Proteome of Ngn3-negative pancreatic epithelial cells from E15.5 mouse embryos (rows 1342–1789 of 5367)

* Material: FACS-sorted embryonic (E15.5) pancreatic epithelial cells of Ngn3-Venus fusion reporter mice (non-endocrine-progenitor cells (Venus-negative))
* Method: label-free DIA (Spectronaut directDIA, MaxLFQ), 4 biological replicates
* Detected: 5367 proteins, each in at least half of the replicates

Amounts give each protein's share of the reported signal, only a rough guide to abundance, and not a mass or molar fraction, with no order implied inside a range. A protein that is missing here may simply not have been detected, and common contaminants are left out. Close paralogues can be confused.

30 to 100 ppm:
symbol	accession	protein
Abhd14b	E9QN99	Isoform of Q8VCR7, AB hydrolase-1 domain-containing protein
Abi1	Q8CBW3	Abl interactor 1
Acad9	Q8JZN5	Complex I assembly factor ACAD9, mitochondrial
Acads	Q07417	Short-chain specific acyl-CoA dehydrogenase, mitochondrial
Acadsb	Q9DBL1	Short/branched chain specific acyl-CoA dehydrogenase, mitochondrial
Acadvl	P50544	Very long-chain specific acyl-CoA dehydrogenase, mitochondrial
Acp2	P24638	Lysosomal acid phosphatase
Acyp1	P56376	Acylphosphatase-1
Add1	Q9QYC0	Alpha-adducin
Add3	Q9QYB5	Gamma-adducin
Adprs	Q8CG72	ADP-ribosylhydrolase ARH3
Afg3l2	Q8JZQ2	Mitochondrial inner membrane m-AAA protease component AFG3L2
Ahsp	Q9CY02	Alpha-hemoglobin-stabilizing protein
Akap12	Q9WTQ5	A-kinase anchor protein 12
Akap8	Q9DBR0	A-kinase anchor protein 8
Aldh5a1	Q8BWF0	Succinate-semialdehyde dehydrogenase, mitochondrial
Ampd2	Q9DBT5	AMP deaminase 2
Anapc1	P53995	Anaphase-promoting complex subunit 1
Ank3	G5E8K5	Ankyrin-3
Ankle2	Q6P1H6	Ankyrin repeat and LEM domain-containing protein 2
Anxa11	P97384	Annexin A11
Ap1g1	P22892	AP-1 complex subunit gamma-1
Ap2m1	P84091	AP-2 complex subunit mu
Apeh	Q8R146	Acylamino-acid-releasing enzyme
Apip	Q9WVQ5	Methylthioribulose-1-phosphate dehydratase
Apoo	Q9DCZ4	MICOS complex subunit Mic26
Aqr	Q8CFQ3	RNA helicase aquarius
Arap1	Q4LDD4	Arf-GAP with Rho-GAP domain, ANK repeat and PH domain-containing protein 1
Arf5	P84084	ADP-ribosylation factor 5
Arl1	P61211	ADP-ribosylation factor-like protein 1
Arl6ip1	Q9JKW0	ADP-ribosylation factor-like protein 6-interacting protein 1
Arpc1a	Q9R0Q6	Actin-related protein 2/3 complex subunit 1A
Arpin	Q9D0A3	Arpin
Asah1	Q9WV54	Acid ceramidase
Asf1a	Q9CQE6	Histone chaperone ASF1A
Atad1	Q9D5T0	Outer mitochondrial transmembrane helix translocase
Atp2b1	G5E829	Plasma membrane calcium-transporting ATPase 1
Atp6v1e1	P50518	V-type proton ATPase subunit E 1
Atxn7l3b	Q3UD01	Ataxin-7-like protein 3B
Bag2	Q91YN9	BAG family molecular chaperone regulator 2
Bax	Q07813	Apoptosis regulator BAX
Baz1b	Q9Z277	Tyrosine-protein kinase BAZ1B
Bcas2	Q9D287	Pre-mRNA-splicing factor SPF27
Bcl2l13	P59017	Bcl-2-like protein 13
Bdh1	Q80XN0	D-beta-hydroxybutyrate dehydrogenase, mitochondrial
Bop1	P97452	Ribosome biogenesis protein BOP1
Bphl	Q8R164	Serine hydrolase BPHL
Bysl	O54825	Bystin
Cab39	Q06138	Calcium-binding protein 39
Capn2	O08529	Calpain-2 catalytic subunit
Capns1	O88456	Calpain small subunit 1
Casp3	P70677	Caspase-3
Cbx1	P83917	Chromobox protein homolog 1
Ccs	Q9WU84	Copper chaperone for superoxide dismutase
Cd81	P35762	CD81 antigen
Cdc123	Q8CII2	Translation initiation factor eIF2 assembly protein
Cdc16	Q8R349	Cell division cycle protein 16 homolog
Cdk9	Q99J95	Cyclin-dependent kinase 9
Cela3b	Q9CQ52	Chymotrypsin-like elastase family member 3B
Celf1	P28659	CUGBP Elav-like family member 1
Chchd1	Q9CQA6	Small ribosomal subunit protein mS37
Chmp1b2	Q9CQD4	Charged multivesicular body protein 1B2
Chmp3	Q9CQ10	Charged multivesicular body protein 3
Chp1	P61022	Calcineurin B homologous protein 1
Chtop	Q9CY57	Chromatin target of PRMT1 protein
Ckm	P07310	Creatine kinase M-type
Clpx	Q9JHS4	ATP-dependent clpX-like chaperone, mitochondrial
Cluh	Q5SW19	Clustered mitochondria protein homolog
Cmip	Q9D486	C-Maf-inducing protein
Coa3	Q9D2R6	Cytochrome c oxidase assembly factor 3 homolog, mitochondrial
Coa7	Q921H9	Cytochrome c oxidase assembly factor 7
Colgalt1	Q8K297	Procollagen galactosyltransferase 1
Commd3	Q63829	COMM domain-containing protein 3
Cops2	P61202	COP9 signalosome complex subunit 2
Cops7a	Q9CZ04	COP9 signalosome complex subunit 7a
Coq3	Q8BMS4	Ubiquinone biosynthesis O-methyltransferase, mitochondrial
Coro1c	Q9WUM4	Coronin-1C
Cpox	P36552	Oxygen-dependent coproporphyrinogen-III oxidase, mitochondrial
Cpsf2	O35218	Cleavage and polyadenylation specificity factor subunit 2
Cpsf3	Q9QXK7	Cleavage and polyadenylation specificity factor subunit 3
Csnk1a1	Q8BK63	Casein kinase I isoform alpha
Csrp1	P97315	Cysteine and glycine-rich protein 1
Ctsd	P18242	Cathepsin D
Cul1	Q9WTX6	Cullin-1
Cul4a	Q3TCH7	Cullin-4A
Cwc15	Q9JHS9	Spliceosome-associated protein CWC15 homolog
Cyb5b	Q9CQX2	Cytochrome b5 type B
Cyp51a1	Q8K0C4	Lanosterol 14-alpha demethylase
Cyrib	Q921M7	CYFIP-related Rac1 interactor B
Czib	Q8BHG2	CXXC motif containing zinc binding protein
Dck	P43346	Deoxycytidine kinase
Dctd	Q8K2D6	Deoxycytidylate deaminase
Dctpp1	Q9QY93	dCTP pyrophosphatase 1
Ddah1	Q9CWS0	N(G),N(G)-dimethylarginine dimethylaminohydrolase 1
Ddx19a	Q61655	ATP-dependent RNA helicase DDX19A
Ddx23	D3Z0M9	RNA helicase
Ddx46	Q569Z5	Probable ATP-dependent RNA helicase DDX46
Derl1	Q99J56	Derlin-1
Des	P31001	Desmin
Dhrs1	Q99L04	Dehydrogenase/reductase SDR family member 1
Dis3	Q9CSH3	Exosome complex exonuclease RRP44
Dkc1	Q9ESX5	H/ACA ribonucleoprotein complex subunit DKC1
Dlg1	Q811D0	Disks large homolog 1
Dlk1	Q09163	Protein delta homolog 1
Dnajc2	P54103	DnaJ homolog subfamily C member 2
Dnajc7	Q9QYI3	DnaJ homolog subfamily C member 7
Dpm1	O70152	Dolichol-phosphate mannosyltransferase subunit 1
Drg2	Q9QXB9	Developmentally-regulated GTP-binding protein 2
Dtd2	Q8BHA3	D-aminoacyl-tRNA deacylase 2
Dync1li1	Q8R1Q8	Cytoplasmic dynein 1 light intermediate chain 1
Dync1li2	Q6PDL0	Cytoplasmic dynein 1 light intermediate chain 2
Ecm1	Q61508	Extracellular matrix protein 1
Eef1e1	Q9D1M4	Eukaryotic translation elongation factor 1 epsilon-1
Ehd1	Q9WVK4	EH domain-containing protein 1
Eif2b2	Q99LD9	Translation initiation factor eIF2B subunit beta
Eif3j1/Eif3j2	Q3UGC7	Eukaryotic translation initiation factor 3 subunit J-A
Eif3m	Q99JX4	Eukaryotic translation initiation factor 3 subunit M
Eif5b	Q05D44	Eukaryotic translation initiation factor 5B
Eif6	O55135	Eukaryotic translation initiation factor 6
Elapor1	A0A0A0MQC6	Isoform of A2AFS3, Endosome/lysosome-associated apoptosis and autophagy regulator 1
Elp3	Q9CZX0	Elongator complex protein 3
Emc8	O70378	ER membrane protein complex subunit 8
Emd	O08579	Emerin
Eml4	Q3UMY5	Echinoderm microtubule-associated protein-like 4
Enah	E9QKR1	Isoform of Q03173, WH1 domain-containing protein
ENSEMBL:ENSBTAP00000016285	ENSEMBL:ENSBTAP00000016285	taurus) similar to peptidoglycan recognition protein L
ENSEMBL:ENSBTAP00000018574	ENSEMBL:ENSBTAP00000018574	taurus) 55 kDa protein
Erap1	Q9EQH2	Endoplasmic reticulum aminopeptidase 1
Erich5	Q8K0S2	Glutamate-rich protein 5
Erlin2	Q8BFZ9	Erlin-2
Ermp1	Q3UVK0	Endoplasmic reticulum metallopeptidase 1
Fads2	Q9Z0R9	Acyl-CoA 6-desaturase
Fam98a	Q3TJZ6	Protein FAM98A
Fam98b	Q80VD1	Protein FAM98B
Fdps	Q920E5	Farnesyl pyrophosphate synthase
Fip1l1	Q9D824	Pre-mRNA 3'-end-processing factor FIP1
Fkbp11	Q9D1M7	Peptidyl-prolyl cis-trans isomerase FKBP11
Gaa	P70699	Lysosomal alpha-glucosidase
Galm	Q8K157	Galactose mutarotase
Galnt2	Q6PB93	Polypeptide N-acetylgalactosaminyltransferase 2
Gap43	P06837	Neuromodulin
Gatad2b	Q8VHR5	Transcriptional repressor p66-beta
Gcg	P55095	Pro-glucagon
Gdi1	P50396	Rab GDP dissociation inhibitor alpha
Get3	O54984	ATPase GET3
Get4	Q9D1H7	Golgi to ER traffic protein 4 homolog
Gfus	P23591	GDP-L-fucose synthase
Gnai3	Q9DC51	Guanine nucleotide-binding protein G(i) subunit alpha-3
Gnas	Q6R0H7	Guanine nucleotide-binding protein G(s) subunit alpha isoforms XLas
Gnb2	D3Z1M1	Isoform of P62880, WD_REPEATS_REGION domain-containing protein
Gns	Q8BFR4	N-acetylglucosamine-6-sulfatase
Gphn	Q8BUV3	Gephyrin
Gpx4	O70325	Phospholipid hydroperoxide glutathione peroxidase GPX4
Gpx7	Q99LJ6	Glutathione peroxidase 7
Grb10	Q60760	Growth factor receptor-bound protein 10
Grpel1	Q99LP6	GrpE protein homolog 1, mitochondrial
Gstz1	Q9WVL0	Maleylacetoacetate isomerase
Gtf3c1	Q8K284	General transcription factor 3C polypeptide 1
H1f10	Q80ZM5	H15 domain-containing protein
Hars2	Q99KK9	Histidine--tRNA ligase, mitochondrial
Hat1	Q8BY71	Histone acetyltransferase type B catalytic subunit
Hdgfl2	Q3UMU9	Hepatoma-derived growth factor-related protein 2
Hexa	P29416	Beta-hexosaminidase subunit alpha
Hgs	Q99LI8	Hepatocyte growth factor-regulated tyrosine kinase substrate
Hibadh	Q99L13	3-hydroxyisobutyrate dehydrogenase, mitochondrial
Hmga2	Q6NSP9	Isoform of P52927, High mobility group protein HMGI-C
Hmgn5	Q9JL35	High mobility group nucleosome-binding domain-containing protein 5
Hnrnpul1	Q8VDM6	Heterogeneous nuclear ribonucleoprotein U-like protein 1
Hsbp1	Q9CQZ1	Heat shock factor-binding protein 1
Hspa4l	P48722	Heat shock 70 kDa protein 4L
Hspbp1	Q99P31	Hsp70-binding protein 1
Htra2	Q9JIY5	Serine protease HTRA2, mitochondrial
Iah1	Q9DB29	Isoamyl acetate-hydrolyzing esterase 1 homolog
Idh3b	Q91VA7	Isocitrate dehydrogenase
Idh3g	P70404	Isocitrate dehydrogenase [NAD] subunit gamma 1, mitochondrial
Igf2	P09535	Insulin-like growth factor 2
Igf2bp1	O88477	Insulin-like growth factor 2 mRNA-binding protein 1
Ik	Q9Z1M8	Protein Red
Ilk	O55222	Scaffold protein ILK
Ipo11	Q8K2V6	Importin-11
Irf2bpl	Q8K3X4	Probable E3 ubiquitin-protein ligase IRF2BPL
Ist1	Q9CX00	IST1 homolog
Jpt1	P97825	Jupiter microtubule associated homolog 1
Kpna3	O35344	Importin subunit alpha-4
Ktn1	A0A087WNW3	Isoform of Q61595, Rib_recp_KP_reg domain-containing protein
Lamc1	F8VQJ3	Isoform of P02468, Laminin subunit gamma-1
Lamp1	P11438	Lysosome-associated membrane glycoprotein 1
Lamtor1	Q9CQ22	Ragulator complex protein LAMTOR1
Larp4	Q8BWW4	La-related protein 4
Lbr	Q3U9G9	Delta(14)-sterol reductase LBR
Lcp1	Q61233	Plastin-2
Leo1	Q5XJE5	RNA polymerase-associated protein LEO1
Lig1	Q3U4X8	Isoform of P37913, DNA ligase
Lrrc40	Q9CRC8	Leucine-rich repeat-containing protein 40
Lsm12	Q9D0R8	Protein LSM12
Lsm14a	Q8K2F8	Protein LSM14 homolog A
Luc7l	Q9CYI4	Putative RNA-binding protein Luc7-like 1
Luc7l2	Q7TNC4	Putative RNA-binding protein Luc7-like 2
Lxn	P70202	Latexin
Lyz1	P17897	Lysozyme C-1
Mad2l1	Q9Z1B5	Mitotic spindle assembly checkpoint protein MAD2A
Maged2	Q9ER67	MAGE domain-containing protein
Magt1	Q9CQY5	Dolichyl-diphosphooligosaccharide--protein glycosyltransferase subunit MAGT1
Man2a1	P27046	Alpha-mannosidase 2
Map2	Q3TLQ0	Isoform of P20357, Microtubule-associated protein
Mapk3	Q63844	Mitogen-activated protein kinase 3
Mapre3	Q6PER3	Microtubule-associated protein RP/EB family member 3
Mbnl1	A0A0A6YVV8	Isoform of Q9JKP5, Muscleblind-like protein 1
Mbnl2	Q8C181	Muscleblind-like protein 2
Mcrip1	Q3UGS4	Mapk-regulated corepressor-interacting protein 1
Me2	Q99KE1	NAD-dependent malic enzyme, mitochondrial
Mest	Q07646	Mesoderm-specific transcript protein
MGI:1918234	Q91V76	Ester hydrolase C11orf54 homolog
Mmut	P16332	Methylmalonyl-CoA mutase, mitochondrial
Mob1b	Q8BPB0	MOB kinase activator 1B
Mov10	P23249	Putative helicase MOV-10
Mpdu1	Q9R0Q9	Mannose-P-dolichol utilization defect 1 protein
Mrpl14	Q9D1I6	Large ribosomal subunit protein uL14m
Mrpl17	Q9D8P4	Large ribosomal subunit protein bL17m
Mrpl19	Q9D338	Large ribosomal subunit protein bL19m
Mrpl37	Q921S7	Large ribosomal subunit protein mL37
Mrpl46	Q9EQI8	Large ribosomal subunit protein mL46
Mrpl9	Q99N94	Large ribosomal subunit protein bL9m
Mrps23	Q8VE22	Small ribosomal subunit protein mS23
Mrto4	Q9D0I8	mRNA turnover protein 4 homolog
Msi2	Q920Q6	RNA-binding protein Musashi homolog 2
Mta2	Q9R190	Metastasis-associated protein MTA2
Mtarc2	Q922Q1	Mitochondrial amidoxime reducing component 2
Mtatp8	P03930	ATP synthase F(0) complex subunit 8
Mtch2	Q791V5	Mitochondrial carrier homolog 2
Mthfd1l	Q3V3R1	Monofunctional C1-tetrahydrofolate synthase, mitochondrial
Mtr	A6H5Y3	Methionine synthase
Mtx2	O88441	Metaxin-2
Myo1b	E9Q580	Isoform of P46735, Unconventional myosin-Ib
Naa30	Q8CES0	N-alpha-acetyltransferase 30
Naa50	Q6PGB6	N-alpha-acetyltransferase 50
Ncapd2	A0A0R4J0H7	Isoform of Q8K2Z4, Condensin complex subunit 1
Ncapg	E9PWG6	Cnd3 domain-containing protein
Ncbp1	Q3UYV9	Nuclear cap-binding protein subunit 1
Ncln	Q8VCM8	BOS complex subunit NCLN
Ndufa12	Q7TMF3	NADH dehydrogenase [ubiquinone] 1 alpha subcomplex subunit 12
Ndufa7	Q9Z1P6	NADH dehydrogenase [ubiquinone] 1 alpha subcomplex subunit 7
Ndufa8	Q9DCJ5	NADH dehydrogenase [ubiquinone] 1 alpha subcomplex subunit 8
Ndufa9	Q9DC69	NADH dehydrogenase [ubiquinone] 1 alpha subcomplex subunit 9, mitochondrial
Ndufab1	Q9CR21	Acyl carrier protein, mitochondrial
Ndufb1	P0DN34	NADH dehydrogenase [ubiquinone] 1 beta subcomplex subunit 1
Ndufb10	Q9DCS9	NADH dehydrogenase [ubiquinone] 1 beta subcomplex subunit 10
Ndufb11	O09111	NADH dehydrogenase [ubiquinone] 1 beta subcomplex subunit 11, mitochondrial
Ndufb4	Q9CQC7	NADH dehydrogenase [ubiquinone] 1 beta subcomplex subunit 4
Ndufb9	Q9CQJ8	NADH dehydrogenase [ubiquinone] 1 beta subcomplex subunit 9
Ndufv2	Q9D6J6	NADH dehydrogenase [ubiquinone] flavoprotein 2, mitochondrial
Nelfb	Q8C4Y3	Negative elongation factor B
Nif3l1	Q9EQ80	NIF3-like protein 1
Nln	Q91YP2	Neurolysin, mitochondrial
Nme3	Q9WV85	Nucleoside diphosphate kinase 3
Nme4	Q9WV84	Nucleoside diphosphate kinase, mitochondrial
Nomo1	Q6GQT9	BOS complex subunit NOMO1
Nop2	E9QN31	Isoform of Q922K7, SAM_MT_RSMB_NOP domain-containing protein
Npc2	Q9Z0J0	NPC intracellular cholesterol transporter 2
Npl	Q9DCJ9	N-acetylneuraminate lyase
Nploc4	P60670	Nuclear protein localization protein 4 homolog
Nptn	P97300	Neuroplastin
Nrf1	Q9WU00	Nuclear respiratory factor 1
Nt5c2	Q3V1L4	Cytosolic purine 5'-nucleotidase
Nt5c3b	Q3UFY7	7-methylguanosine phosphate-specific 5'-nucleotidase
Nudcd1	Q6PIP5	NudC domain-containing protein 1
Nudt16l1	Q8VHN8	Tudor-interacting repair regulator protein
Nup153	E9Q3G8	Nuclear pore complex protein Nup153
Nup160	Q9Z0W3	Nuclear pore complex protein Nup160
Nup210	Q9QY81	Nuclear pore membrane glycoprotein 210
Nup43	P59235	Nucleoporin Nup43
Oard1	Q8R5F3	ADP-ribose glycohydrolase OARD1
Obsl1	D3YYU8	Obscurin-like protein 1
Ogt	Q8CGY8	UDP-N-acetylglucosamine--peptide N-acetylglucosaminyltransferase 110 kDa subunit
Osgep	A0A0R4J1Y3	Isoform of Q8BWU5, Probable tRNA N6-adenosine threonylcarbamoyltransferase
Ostf1	Q62422	Osteoclast-stimulating factor 1
Oxsr1	Q6P9R2	Serine/threonine-protein kinase OSR1
P3h1	Q3V1T4	Prolyl 3-hydroxylase 1
Pacsin2	Q9WVE8	Protein kinase C and casein kinase substrate in neurons protein 2
Paf1	Q8K2T8	RNA polymerase II-associated factor 1 homolog
Paip1	F6Y616	Isoform of Q8VE62, MIF4G domain-containing protein
Paip2b	Q91W45	Polyadenylate-binding protein-interacting protein 2B
Pals2	Q9JLB0	Protein PALS2
Pard6b	Q9JK83	Partitioning defective 6 homolog beta
Pdxdc1	Q99K01	Pyridoxal-dependent decarboxylase domain-containing protein 1
Pea15	Q62048	Astrocytic phosphoprotein PEA-15
Pef1	Q8BFY6	Peflin
Pfdn5	Q9WU28	Prefoldin subunit 5
Pfkl	P12382	ATP-dependent 6-phosphofructokinase, liver type
Pgm3	Q9CYR6	Phosphoacetylglucosamine mutase
Picalm	Q7M6Y3	Phosphatidylinositol-binding clathrin assembly protein
Pitpna	P53810	Phosphatidylinositol transfer protein alpha isoform
Pitpnb	P53811	Phosphatidylinositol transfer protein beta isoform
Pitrm1	Q8K411	Presequence protease, mitochondrial
Plaa	P27612	Phospholipase A-2-activating protein
Plbd2	Q3TCN2	Putative phospholipase B-like 2
Pld3	O35405	5'-3' exonuclease PLD3
Plod3	Q9R0E1	Multifunctional procollagen lysine hydroxylase and glycosyltransferase LH3
Plrg1	Q922V4	Pleiotropic regulator 1
Pls1	Q3V0K9	Plastin-1
Plxnb2	B2RXS4	Plexin-B2
Pmpcb	Q9CXT8	Mitochondrial-processing peptidase subunit beta
Pmvk	Q9D1G2	Phosphomevalonate kinase
Pnpo	Q91XF0	Pyridoxine-5'-phosphate oxidase
Pofut2	Q8VHI3	GDP-fucose protein O-fucosyltransferase 2
Polr1c	P52432	DNA-directed RNA polymerases I and III subunit RPAC1
Ppig	A2AR02	Peptidyl-prolyl cis-trans isomerase G
Ppih	Q9D868	Peptidyl-prolyl cis-trans isomerase H
Ppm1g	Q61074	Protein phosphatase 1G
Ppp1r2	Q9DCL8	Protein phosphatase inhibitor 2
Ppp4c	P97470	Serine/threonine-protein phosphatase 4 catalytic subunit
Ppp4r3a	Q6P2K6	Serine/threonine-protein phosphatase 4 regulatory subunit 3A
Preb	Q9WUQ2	Guanine nucleotide-exchange factor SEC12
Prkaa1	Q5EG47	5'-AMP-activated protein kinase catalytic subunit alpha-1
Prpf3	Q922U1	U4/U6 small nuclear ribonucleoprotein Prp3
Prpf6	Q91YR7	Pre-mRNA-processing factor 6
Prps1	Q9D7G0	Ribose-phosphate pyrophosphokinase 1
Psmd12	Q9D8W5	26S proteasome non-ATPase regulatory subunit 12
Psmd3	P14685	26S proteasome non-ATPase regulatory subunit 3
Psmd5	Q8BJY1	26S proteasome non-ATPase regulatory subunit 5
Psmf1	Q8BHL8	Proteasome inhibitor PI31 subunit
Pspc1	Q8R326	Paraspeckle component 1
Psph	Q99LS3	Phosphoserine phosphatase
Ptgr2	Q8VDQ1	Prostaglandin reductase 2
Ptgr3	Q8BGC4	Prostaglandin reductase-3
Purb	O35295	Transcriptional regulator protein Pur-beta
Pus1	Q9WU56	Pseudouridylate synthase 1 homolog
Qsox1	Q8BND5	Sulfhydryl oxidase 1
Rab14	Q91V41	Ras-related protein Rab-14
Rab2a	P53994	Ras-related protein Rab-2A
Rab3d	P35276	Ras-related protein Rab-3D
Rab5a	Q9CQD1	Ras-related protein Rab-5A
Rabif	Q91X96	Guanine nucleotide exchange factor MSS4
Rap2c	Q8BU31	Ras-related protein Rap-2c
Raver1	Q9CW46	Ribonucleoprotein PTB-binding 1
Rbm15	Q0VBL3	RNA-binding protein 15
Rbm15b	Q6PHZ5	Putative RNA-binding protein 15B
Rbm25	B2RY56	RNA-binding protein 25
Rbm47	Q91WT8	RNA-binding protein 47
Rcn2	Q8BP92	Reticulocalbin-2
REFSEQ:XP_585019	REFSEQ:XP_585019	taurus) similar to afamin
Rfc5	Q9D0F6	Replication factor C subunit 5
Rnaset2a/Rnaset2b	C0HKG5	Ribonuclease T2-A
Rnf213	E9Q555	E3 ubiquitin-protein ligase RNF213
Rnmt	Q9D0L8	mRNA cap guanine-N(7) methyltransferase
Rnps1	Q99M28	RNA-binding protein with serine-rich domain 1
Rpa3	Q9CQ71	Replication protein A 14 kDa subunit
Rpl37a	P61514	Large ribosomal subunit protein eL43
Rpp25l	Q99JH1	Ribonuclease P protein subunit p25-like protein
Rprd1b	Q9CSU0	Regulation of nuclear pre-mRNA domain-containing protein 1B
Rps23	P62267	Small ribosomal subunit protein uS12
Rps24	P62849	Small ribosomal subunit protein eS24
Rps6ka3	P18654	Ribosomal protein S6 kinase alpha-3
Rsl1d1	Q8BVY0	Ribosomal L1 domain-containing protein 1
Rwdd4	Q9CPR1	RWD domain-containing protein 4
S100a13	P97352	Protein S100-A13
Safb	D3YXK2	Scaffold attachment factor B1
Sar1b	Q9CQC9	Small COPII coat GTPase SAR1B
Sart3	Q9JLI8	Spliceosome associated factor 3, U4/U6 recycling protein
Sbds	P70122	Ribosome maturation protein SBDS
Scly	Q9JLI6	Selenocysteine lyase
Sec16a	E9QAT4	Protein transport protein Sec16A
Sec23a	Q01405	Protein transport protein Sec23A
Sec24c	A0A286YDI8	Isoform of G3X972, Sec24-related gene family, member C (S. cerevisiae)
Sec63	Q8VHE0	Translocation protein SEC63 homolog
Slc12a2	P55012	Solute carrier family 12 member 2
Slc25a13	Q9QXX4	Electrogenic aspartate/glutamate antiporter SLC25A13, mitochondrial
Slc25a24	Q8BMD8	Mitochondrial adenyl nucleotide antiporter SLC25A24
Slc38a3	Q9DCP2	Sodium-coupled neutral amino acid transporter 3
Slirp	Q9D8T7	SRA stem-loop-interacting RNA-binding protein, mitochondrial
Smarca1	Q6PGB8	SWI/SNF-related matrix-associated actin-dependent regulator of chromatin subfamily A member 1
Smarca5	Q91ZW3	SWI/SNF-related matrix-associated actin-dependent regulator of chromatin subfamily A member 5
Smarcc2	Q6PDG5	SWI/SNF complex subunit SMARCC2
Smc4	Q8CG47	Structural maintenance of chromosomes protein 4
Smchd1	Q6P5D8	Structural maintenance of chromosomes flexible hinge domain-containing protein 1
Smndc1	Q8BGT7	Survival of motor neuron-related-splicing factor 30
Snap23	O09044	Synaptosomal-associated protein 23
Snx12	O70493	Sorting nexin-12
Spout1	Q3UHX9	28S rRNA (uridine-N(3))-methyltransferase
Srp9	P49962	Signal recognition particle 9 kDa protein
Ssbp1	Q8R2K3	Isoform of Q9CYR0, Single-stranded DNA-binding protein, mitochondrial
Ssr3	Q9DCF9	Translocon-associated protein subunit gamma
Stam	P70297	Signal transducing adapter molecule 1
Stat3	P42227	Signal transducer and activator of transcription 3
Stbd1	Q8C7E7	Starch-binding domain-containing protein 1
Sugt1	Q9CX34	Protein SGT1 homolog
Taco1	Q8K0Z7	Translational activator of cytochrome c oxidase 1
Tars1	Q9D0R2	Threonine--tRNA ligase 1, cytoplasmic
Tbl2	Q9R099	Transducin beta-like protein 2
Tf	Q921I1	Serotransferrin
Timm44	O35857	Mitochondrial import inner membrane translocase subunit TIM44
Timm50	Q9D880	Mitochondrial import inner membrane translocase subunit TIM50
Timm8a1	Q9WVA2	Mitochondrial import inner membrane translocase subunit Tim8 A
Timm9	Q9WV98	Mitochondrial import inner membrane translocase subunit Tim9
Tjp2	Q9Z0U1	Tight junction protein 2
Tkfc	Q8VC30	Triokinase/FMN cyclase
Tle3	Q08122	Transducin-like enhancer protein 3
Tm9sf2	P58021	Transmembrane 9 superfamily member 2
Tm9sf4	Q8BH24	Transmembrane 9 superfamily member 4
Tmco1	Q921L3	Calcium load-activated calcium channel
Tmed7	D3YZZ5	GOLD domain-containing protein
Tmem43	Q9DBS1	Transmembrane protein 43
Tmx1	Q8VBT0	Thioredoxin-related transmembrane protein 1
Tmx3	Q8BXZ1	Protein disulfide-isomerase TMX3
Tns3	Q5SSZ5	Tensin-3
Tomm34	Q9CYG7	Mitochondrial import receptor subunit TOM34
Tomm40	Q9QYA2	Mitochondrial import receptor subunit TOM40 homolog
Tomm70	Q9CZW5	Mitochondrial import receptor subunit TOM70
Tradd	Q3U0V2	Tumor necrosis factor receptor type 1-associated DEATH domain protein
Trmt112	Q9DCG9	Multifunctional methyltransferase subunit TRM112-like protein
Ttc9c	Q810A3	Tetratricopeptide repeat protein 9C
Tubg1	P83887	Tubulin gamma-1 chain
Txn2	P97493	Thioredoxin, mitochondrial
Uap1	Q91YN5	UDP-N-acetylhexosamine pyrophosphorylase
Uba3	Q8C878	NEDD8-activating enzyme E1 catalytic subunit
Uba5	Q8VE47	Ubiquitin-like modifier-activating enzyme 5
Uba6	Q8C7R4	Ubiquitin-like modifier-activating enzyme 6
Ube2a	Q9Z255	Ubiquitin-conjugating enzyme E2 A
Ube3a	O08759	Ubiquitin-protein ligase E3A
Ubfd1	Q78JW9	Ubiquitin domain-containing protein UBFD1
Ubqln1	Q8R317	Ubiquilin-1
Ufc1	Q9CR09	Ubiquitin-fold modifier-conjugating enzyme 1
Ufd1	P70362	Ubiquitin recognition factor in ER-associated degradation protein 1
Uhrf1	Q8VDF2	E3 ubiquitin-protein ligase UHRF1
Unc45a	Q99KD5	Protein unc-45 homolog A
Usp10	P52479	Ubiquitin carboxyl-terminal hydrolase 10
Usp9x	P70398	Ubiquitin carboxyl-terminal hydrolase 9X
Vasp	P70460	Vasodilator-stimulated phosphoprotein
Vat1	Q62465	Synaptic vesicle membrane protein VAT-1 homolog
Vps4b	P46467	Vacuolar protein sorting-associated protein 4B
Wasf2	Q8BH43	Actin-binding protein WASF2
Wdhd1	P59328	WD repeat and HMG-box DNA-binding protein 1
Wdr43	Q6ZQL4	WD repeat-containing protein 43
Xpo5	Q924C1	Exportin-5
Xpo7	Q9EPK7	Exportin-7
Xrcc5	P27641	X-ray repair cross-complementing protein 5
Xrcc6	A0A0R4J187	Isoform of P23475, ATP-dependent DNA helicase 2 subunit 1
Xrn2	Q9DBR1	5'-3' exoribonuclease 2
Yap1	P46938	Transcriptional coactivator YAP1
Ykt6	Q9CQW1	Synaptobrevin homolog YKT6
Yme1l1	O88967	ATP-dependent zinc metalloprotease YME1L1
Ythdf3	Q8BYK6	YTH domain-containing family protein 3
Zmym2	Q9CU65	Zinc finger MYM-type protein 2
Znf22	Q9ERU3	Zinc finger protein 22
Znrd2	P56873	Protein ZNRD2
Zranb2	Q9R020	Zinc finger Ran-binding domain-containing protein 2
Zw10	O54692	Centromere/kinetochore protein zw10 homolog
Zyx	Q62523	Zyxin